Oryza sativa Os06g0325500, Os06g0325500 protein

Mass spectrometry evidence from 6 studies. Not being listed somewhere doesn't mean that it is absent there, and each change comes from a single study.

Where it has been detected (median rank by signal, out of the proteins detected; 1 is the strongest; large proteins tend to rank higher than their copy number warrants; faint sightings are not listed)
• shoot [no. 1600 of 4300 (1 study)]
• shoot (Oryza sativa with Rhizoctonia solani) [no. 1600 of 4300 (1 study)]
• leaf [no. 2400 of 7700 (4 studies, 1900 to 2700)]
• seedling [no. 2400 of 4200 (1 study)]
• seed [no. 3800 of 6000 (1 study)]

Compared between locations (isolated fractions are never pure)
• seed vs leaf [Oryza sativa]: 2.1-fold lower (n=3)